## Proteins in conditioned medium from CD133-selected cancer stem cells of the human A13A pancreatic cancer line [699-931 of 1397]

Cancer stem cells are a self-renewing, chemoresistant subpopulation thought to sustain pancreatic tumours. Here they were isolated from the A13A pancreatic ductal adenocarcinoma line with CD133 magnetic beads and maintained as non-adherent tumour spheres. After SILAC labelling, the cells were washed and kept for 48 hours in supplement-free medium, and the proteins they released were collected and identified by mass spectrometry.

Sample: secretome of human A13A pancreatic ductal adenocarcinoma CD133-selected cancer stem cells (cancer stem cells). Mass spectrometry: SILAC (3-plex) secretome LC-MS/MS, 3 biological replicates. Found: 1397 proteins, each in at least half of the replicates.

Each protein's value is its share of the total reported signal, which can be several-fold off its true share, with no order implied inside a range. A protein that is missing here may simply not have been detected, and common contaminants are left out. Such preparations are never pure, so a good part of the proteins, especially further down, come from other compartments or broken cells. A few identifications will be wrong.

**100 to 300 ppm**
  ACTR1A Alpha-centractin — known location: cytoplasm and cytoskeleton
  AK2 Adenylate kinase 2, mitochondrial — known location: mitochondrion
  AKAP8L A-kinase anchor protein 8-like — known location: nucleus and pml body
  ARPC3 Actin-related protein 2/3 complex subunit 3 — known location: cytoplasm and cytoskeleton
  CAST Calpastatin
  CLIP1 CAP-Gly domain-containing linker protein 1 — known location: cytoplasm and cytoskeleton
  CTPS1 CTP synthase 1 — known location: cytoplasm and cytosol
  DNAJA2 DnaJ homolog subfamily A member 2 — known location: membrane
  DPP3 Dipeptidyl peptidase 3 — known location: cytoplasm and cytosol
  DTD1 D-aminoacyl-tRNA deacylase 1 — known location: nucleus and cytoplasm
  EIF1AX/EIF1AY Eukaryotic translation initiation factor 1A, X-chromosomal — known location: cytoplasm
  EIF2S3/EIF2S3B Eukaryotic translation initiation factor 2 subunit 3 — known location: cytoplasm and cytosol
  EIF6 Eukaryotic translation initiation factor 6 — known location: cytoplasm and nucleus
  ETF1 Eukaryotic peptide chain release factor subunit 1 — known location: cytoplasm
  FBL rRNA 2'-O-methyltransferase fibrillarin — known location: nucleus and nucleolus
  GALE UDP-glucose 4-epimerase
  GALNT5 Polypeptide N-acetylgalactosaminyltransferase 5 — known location: Golgi
  GCN1 Stalled ribosome sensor GCN1 — known location: cytoplasm
  GFUS GDP-L-fucose synthase
  GLS Glutaminase kidney isoform, mitochondrial — known location: mitochondrion and cytoplasm
  GLUL Glutamine synthetase — known location: cytoplasm and cytosol
  GSTK1 Glutathione S-transferase kappa 1 — known location: peroxisome
  HAGH Hydroxyacylglutathione hydrolase, mitochondrial — known location: mitochondrion and cytoplasm
  HDAC1 Histone deacetylase 1 — known location: nucleus
  LAMA4 Laminin subunit alpha-4 — known location: secreted and extracellular space
  LARS1 Leucine--tRNA ligase, cytoplasmic — known location: cytoplasm
  LTA4H Leukotriene A-4 hydrolase — known location: cytoplasm
  MAT2A S-adenosylmethionine synthase isoform type-2
  MCM3 DNA replication licensing factor MCM3 — known location: nucleus and chromosome
  MESD LRP chaperone MESD — known location: endoplasmic reticulum
  MYADM Myeloid-associated differentiation marker — known location: membrane
  NANS N-acetylneuraminate-9-phosphate synthase
  NOP56 Nucleolar protein 56 — known location: nucleus and nucleolus
  NOP58 Nucleolar protein 58 — known location: nucleus and nucleolus
  NUDT21 Cleavage and polyadenylation specificity factor subunit 5 — known location: nucleus and cytoplasm
  PLBD2 Putative phospholipase B-like 2 — known location: lysosome
  PSMB8 Proteasome subunit beta type-8 — known location: cytoplasm and nucleus
  PSMC4 26S proteasome regulatory subunit 6B — known location: cytoplasm and nucleus
  PSMD12 26S proteasome non-ATPase regulatory subunit 12
  PSME3 Proteasome activator complex subunit 3 — known location: nucleus and cytoplasm
  RAB3B Ras-related protein Rab-3B — known location: cell membrane and Golgi
  RAB5C Ras-related protein Rab-5C — known location: cell membrane and early endosome membrane
  RNASET2 Ribonuclease T2 — known location: secreted and lysosome
  RPL31 Large ribosomal subunit protein eL31 — known location: cytoplasm
  SCGN Secretagogin — known location: cytoplasm and secreted
  SCRN1 Secernin-1 — known location: cytoplasm
  SRP9 Signal recognition particle 9 kDa protein — known location: cytoplasm
  TSNAX Translin-associated protein X — known location: cytoplasm and perinuclear region
  TUBB8 Tubulin beta-8 chain — known location: cytoplasm and cytoskeleton
  UBE2I SUMO-conjugating enzyme UBC9 — known location: nucleus and cytoplasm
  USP14 Ubiquitin carboxyl-terminal hydrolase 14 — known location: cytoplasm and cell membrane
  USP5 Ubiquitin carboxyl-terminal hydrolase 5 — known location: cytoplasm and stress granule
  VPS26A Vacuolar protein sorting-associated protein 26A — known location: cytoplasm and endosome membrane

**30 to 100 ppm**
  ACBD3 Golgi resident protein GCP60 — known location: Golgi and mitochondrion
  ACIN1 Apoptotic chromatin condensation inducer in the nucleus — known location: nucleus and nucleoplasm
  ACTL6A Actin-like protein 6A — known location: nucleus
  ACY1 Aminoacylase-1 — known location: cytoplasm
  ADGRE5 Adhesion G protein-coupled receptor E5 — known location: cell membrane and secreted
  AFDN Afadin — known location: cell junction and adherens junction
  AGR3 Anterior gradient protein 3 — known location: endoplasmic reticulum
  AIMP1 Aminoacyl tRNA synthase complex-interacting multifunctional protein 1 — known location: nucleus and cytoplasm
  AKR1B10 Aldo-keto reductase family 1 member B10 — known location: lysosome and secreted
  AKR1C2 Aldo-keto reductase family 1 member C2 — known location: cytoplasm and cytosol
  AP3D1 AP-3 complex subunit delta-1 — known location: cytoplasm and Golgi
  APEH Acylamino-acid-releasing enzyme — known location: cytoplasm
  APLP2 Amyloid beta precursor like protein 2 — known location: cell membrane and nucleus
  ARHGAP1 Rho GTPase-activating protein 1 — known location: cytoplasm
  ARPC4 Actin-related protein 2/3 complex subunit 4 — known location: cytoplasm and cytoskeleton
  ASAH1 Acid ceramidase — known location: lysosome and secreted
  ASS1 Argininosuccinate synthase — known location: cytoplasm and cytosol
  ATP6AP2 Renin receptor — known location: endoplasmic reticulum and lysosome
  ATP6V1E1/ATP6V1E2 V-type proton ATPase subunit E 1 — known location: apical cell membrane and cytoplasmic vesicle
  ATP6V1G1 V-type proton ATPase subunit G 1 — known location: apical cell membrane
  BPNT1 3'(2'),5'-bisphosphate nucleotidase 1
  BSG Basigin — known location: melanosome and cell membrane
  C1QBP Complement component 1 Q subcomponent-binding protein, mitochondrial — known location: mitochondrion and nucleus
  C9orf78 Splicing factor C9orf78 — known location: nucleus and chromosome
  CAD Multifunctional protein CAD — known location: cytoplasm and nucleus
  CAPZA2 F-actin-capping protein subunit alpha-2
  CBX1 Chromobox protein homolog 1 — known location: nucleus
  CBX5 Chromobox protein homolog 5 — known location: nucleus and chromosome
  CCAR2 Cell cycle and apoptosis regulator protein 2 — known location: nucleus and cytoplasm
  CD151 CD151 antigen — known location: cell membrane
  CD63 CD63 antigen — known location: cell membrane and lysosome
  CDC42 Cell division control protein 42 homolog — known location: cell membrane and cytoplasm
  CDK1 Cyclin-dependent kinase 1 — known location: nucleus and cytoplasm
  CHST14 Carbohydrate sulfotransferase 14 — known location: Golgi
  CIAPIN1 Anamorsin — known location: cytoplasm and nucleus
  CIRBP Cold-inducible RNA-binding protein — known location: nucleus and nucleoplasm
  CLDN18 Claudin-18 — known location: cell junction and tight junction
  CLDN3 Claudin-3 — known location: cell junction and tight junction
  CLDN6 Claudin-6 — known location: cell junction and tight junction
  CNP 2',3'-cyclic-nucleotide 3'-phosphodiesterase — known location: membrane and melanosome
  COL22A1 Collagen alpha-1(XXII) chain — known location: secreted and extracellular space
  COPE Coatomer subunit epsilon — known location: cytoplasm and Golgi
  COPS2 COP9 signalosome complex subunit 2 — known location: cytoplasm and nucleus
  CORO1B Coronin-1B — known location: cytoplasm and cytoskeleton
  CPPED1 Serine/threonine-protein phosphatase CPPED1 — known location: cytoplasm
  CREG1 Protein CREG1 — known location: secreted
  CRKL Crk-like protein
  CSDE1 Cold shock domain-containing protein E1 — known location: cytoplasm and stress granule
  CTBP2/CTBP1 C-terminal-binding protein 2 — known location: nucleus and synapse
  CYB5R3 NADH-cytochrome b5 reductase 3 — known location: endoplasmic reticulum and mitochondrion
  DDX39A ATP-dependent RNA helicase DDX39A — known location: nucleus and cytoplasm
  DDX46 Probable ATP-dependent RNA helicase DDX46 — known location: nucleus and cajal body
  DKC1 H/ACA ribonucleoprotein complex subunit DKC1 — known location: nucleus and nucleolus
  DNAJC10 DnaJ homolog subfamily C member 10 — known location: endoplasmic reticulum
  DYNC1I2 Cytoplasmic dynein 1 intermediate chain 2 — known location: cytoplasm and cytoskeleton
  ECHS1 Enoyl-CoA hydratase, mitochondrial — known location: mitochondrion
  ECM1 Extracellular matrix protein 1 — known location: secreted and extracellular space
  EFHD2 EF-hand domain-containing protein D2 — known location: membrane raft
  EIF3D Eukaryotic translation initiation factor 3 subunit D — known location: cytoplasm
  EIF3M Eukaryotic translation initiation factor 3 subunit M — known location: cytoplasm
  EIF4E Eukaryotic translation initiation factor 4E — known location: cytoplasm and p-body
  EIF4G2 Eukaryotic translation initiation factor 4 gamma 2
  EIF4H Eukaryotic translation initiation factor 4H — known location: cytoplasm and perinuclear region
  ENO2 Gamma-enolase — known location: cytoplasm and cell membrane
  ENOPH1 Enolase-phosphatase E1 — known location: cytoplasm and nucleus
  EPS8L2 Epidermal growth factor receptor kinase substrate 8-like protein 2 — known location: cytoplasm and cell projection
  ERP44 Endoplasmic reticulum resident protein 44 — known location: endoplasmic reticulum
  ESD S-formylglutathione hydrolase — known location: cytoplasm and cytoplasmic vesicle
  ESYT1 Extended synaptotagmin-1 — known location: endoplasmic reticulum and cell membrane
  F11R Junctional adhesion molecule A — known location: cell junction and tight junction
  FAHD1 Oxaloacetate tautomerase FAHD1, mitochondrial — known location: mitochondrion and cytoplasm
  FARSA Phenylalanine--tRNA ligase alpha subunit — known location: cytoplasm
  FARSB Phenylalanine--tRNA ligase beta subunit — known location: cytoplasm
  FDFT1 Squalene synthase — known location: endoplasmic reticulum
  FSTL5 Follistatin-related protein 5 — known location: secreted
  FUBP1 Far upstream element-binding protein 1 — known location: nucleus
  G6PD Glucose-6-phosphate 1-dehydrogenase — known location: cytoplasm and cytosol
  GET3 ATPase GET3 — known location: cytoplasm and endoplasmic reticulum
  GLRX Glutaredoxin-1 — known location: cytoplasm
  GLUD1/GLUD2 Glutamate dehydrogenase 1, mitochondrial — known location: mitochondrion and endoplasmic reticulum
  GNAI3 Guanine nucleotide-binding protein G(i) subunit alpha-3 — known location: cytoplasm and cell membrane
  GYG1 Glycogenin-1 — known location: cytoplasm and nucleus
  H2AX/H2AC1 Histone H2AX — known location: nucleus and chromosome
  HDLBP Vigilin — known location: cytoplasm and nucleus
  HNRNPH2 Heterogeneous nuclear ribonucleoprotein H2 — known location: nucleus and nucleoplasm
  HSP90AB4P Putative heat shock protein HSP 90-beta 4 — known location: cytoplasm
  IFI30 Gamma-interferon-inducible lysosomal thiol reductase — known location: secreted and lysosome
  IMPDH2 Inosine-5'-monophosphate dehydrogenase 2 — known location: cytoplasm and nucleus
  IPO9 Importin-9 — known location: cytoplasm and nucleus
  ITPR3 Inositol 1,4,5-trisphosphate-gated calcium channel ITPR3 — known location: endoplasmic reticulum and cytoplasmic vesicle
  KPNA4 Importin subunit alpha-3 — known location: cytoplasm and nucleus
  LAD1 Ladinin-1 — known location: secreted and extracellular space
  LAP3 Cytosol aminopeptidase — known location: cytoplasm
  LDLR Low-density lipoprotein receptor — known location: cell membrane and membrane
  LMAN1 Protein ERGIC-53 — known location: endoplasmic reticulum and Golgi
  LONP1 Lon protease homolog, mitochondrial — known location: mitochondrion
  MAPRE2 Microtubule-associated protein RP/EB family member 2 — known location: cytoplasm and cytoskeleton
  MCM6 DNA replication licensing factor MCM6 — known location: nucleus and chromosome
  MGAT5 Alpha-1,6-mannosylglycoprotein 6-beta-N-acetylglucosaminyltransferase A — known location: Golgi and secreted
  MINPP1 Multiple inositol polyphosphate phosphatase 1 — known location: endoplasmic reticulum and secreted
  MKI67 Proliferation marker protein Ki-67 — known location: chromosome and nucleus
  MOB1B/MOB1A MOB kinase activator 1B — known location: cytoplasm and nucleus
  NIBAN2 Protein Niban 2 — known location: cytoplasm and cytosol
  NOLC1 Nucleolar and coiled-body phosphoprotein 1 — known location: nucleus and nucleolus
  NSUN2 RNA cytosine C(5)-methyltransferase NSUN2 — known location: nucleus and nucleolus
  NUTF2 Nuclear transport factor 2 — known location: cytoplasm and cytosol
  OTUB1 Ubiquitin thioesterase OTUB1 — known location: cytoplasm
  PABPN1 Polyadenylate-binding protein 2 — known location: nucleus and cytoplasm
  PACSIN2 Protein kinase C and casein kinase substrate in neurons protein 2 — known location: cytoplasm and cytoskeleton
  PBDC1 Protein PBDC1
  PDXDC1 Pyridoxal-dependent decarboxylase domain-containing protein 1
  PEG10 Retrotransposon-derived protein PEG10 — known location: extracellular vesicle membrane and cytoplasm
  PELP1 Proline-, glutamic acid- and leucine-rich protein 1 — known location: nucleus and nucleolus
  PGLS 6-phosphogluconolactonase — known location: cytoplasm
  PGM1 Phosphoglucomutase-1 — known location: cytoplasm
  PLAU Urokinase-type plasminogen activator — known location: secreted
  POFUT1 GDP-fucose protein O-fucosyltransferase 1 — known location: endoplasmic reticulum
  PPM1G Protein phosphatase 1G — known location: cytoplasm and membrane
  PPP2CA/PPP2CB Serine/threonine-protein phosphatase 2A catalytic subunit alpha isoform — known location: cytoplasm and nucleus
  PRKDC DNA-dependent protein kinase catalytic subunit — known location: nucleus and nucleolus
  PRPF19 Pre-mRNA-processing factor 19 — known location: nucleus and nucleoplasm
  PRPF40A Pre-mRNA-processing factor 40 homolog A — known location: nucleus
  PRRC1 Protein PRRC1 — known location: Golgi and cytoplasm
  PSMD14 26S proteasome non-ATPase regulatory subunit 14
  PSMD8 26S proteasome non-ATPase regulatory subunit 8
  PTPA Serine/threonine-protein phosphatase 2A activator — known location: cytoplasm and nucleus
  QARS1 Glutamine--tRNA ligase — known location: cytoplasm and cytosol
  QPRT Nicotinate-nucleotide pyrophosphorylase [carboxylating]
  RAB10 Ras-related protein Rab-10 — known location: cytoplasmic vesicle membrane and Golgi
  RALA/RALB Ras-related protein Ral-A — known location: cell membrane and cleavage furrow
  RBM39 RNA-binding protein 39 — known location: nucleus
  RCC1 Regulator of chromosome condensation — known location: nucleus and chromosome
  RECQL ATP-dependent DNA helicase Q1 — known location: nucleus
  RNH1 Ribonuclease inhibitor — known location: cytoplasm and nucleus
  RNPS1 RNA-binding protein with serine-rich domain 1 — known location: nucleus and cytoplasm
  RPL29 Large ribosomal subunit protein eL29 — known location: cytoplasm
  RPL38 Large ribosomal subunit protein eL38 — known location: cytoplasm
  RPN2 Dolichyl-diphosphooligosaccharide--protein glycosyltransferase subunit 2 — known location: endoplasmic reticulum
  RPS15 Small ribosomal subunit protein uS19 — known location: cytoplasm
  S100A11 Protein S100-A11 — known location: cytoplasm and nucleus
  SAE1 SUMO-activating enzyme subunit 1 — known location: nucleus
  SAR1A Small COPII coat GTPase SAR1A — known location: endoplasmic reticulum and Golgi
  SARNP SAP domain-containing ribonucleoprotein — known location: nucleus
  SEC22B Vesicle-trafficking protein SEC22b — known location: endoplasmic reticulum and Golgi
  SEPTIN11 Septin-11 — known location: cytoplasm and cytoskeleton
  SEPTIN2 Septin-2 — known location: cytoplasm and cytoskeleton
  SF3A2 Splicing factor 3A subunit 2 — known location: nucleus
  SFXN1 Sideroflexin-1 — known location: mitochondrion
  SKP1 S-phase kinase-associated protein 1
  SLC12A7 Solute carrier family 12 member 7 — known location: cell membrane
  SLC2A1 Solute carrier family 2, facilitated glucose transporter member 1 — known location: cell membrane and melanosome
  SLC38A1 Sodium-coupled neutral amino acid symporter 1 — known location: cell membrane
  SMARCA4 SWI/SNF-related matrix-associated actin-dependent regulator of chromatin subfamily A member 4 — known location: nucleus
  SNRPB2 U2 small nuclear ribonucleoprotein B'' — known location: nucleus
  SNRPG/SNRPGP15 Small nuclear ribonucleoprotein G — known location: cytoplasm and cytosol
  SOD2 Superoxide dismutase [Mn], mitochondrial — known location: mitochondrion
  SUMO2 Small ubiquitin-related modifier 2 — known location: nucleus and pml body
  SURF4 Surfeit locus protein 4 — known location: endoplasmic reticulum and Golgi
  SYNE1 Nesprin-1 — known location: nucleus and cytoplasm
  TARDBP TAR DNA-binding protein 43 — known location: nucleus and cytoplasm
  TBCB Tubulin-folding cofactor B — known location: cytoplasm and cytoskeleton
  TES Testin — known location: cytoplasm and cell junction
  TLN1 Talin-1 — known location: cell projection and ruffle membrane
  TM9SF3 Transmembrane 9 superfamily member 3 — known location: membrane
  TOR1B Torsin-1B — known location: endoplasmic reticulum and nucleus
  TP53I3 Quinone oxidoreductase PIG3
  TPH1 Tryptophan 5-hydroxylase 1
  TRA2A Transformer-2 protein homolog alpha — known location: nucleus
  TRAP1 Heat shock protein 75 kDa, mitochondrial — known location: mitochondrion
  TXNDC12 Thioredoxin domain-containing protein 12 — known location: endoplasmic reticulum
  TXNDC17 Thioredoxin domain-containing protein 17 — known location: cytoplasm
  UBE2K Ubiquitin-conjugating enzyme E2 K — known location: cytoplasm
  UGP2 UTP--glucose-1-phosphate uridylyltransferase — known location: cytoplasm
  VAPA Vesicle-associated membrane protein-associated protein A — known location: endoplasmic reticulum and cell membrane
  VASP Vasodilator-stimulated phosphoprotein — known location: cytoplasm and cytoskeleton
  VIM Vimentin — known location: cytoplasm and cytoskeleton
  XPO5 Exportin-5 — known location: nucleus and cytoplasm
  XRN2 5'-3' exoribonuclease 2 — known location: nucleus and nucleolus
  YARS1 Tyrosine--tRNA ligase, cytoplasmic — known location: cytoplasm and nucleus
  ZNF326 DBIRD complex subunit ZNF326 — known location: nucleus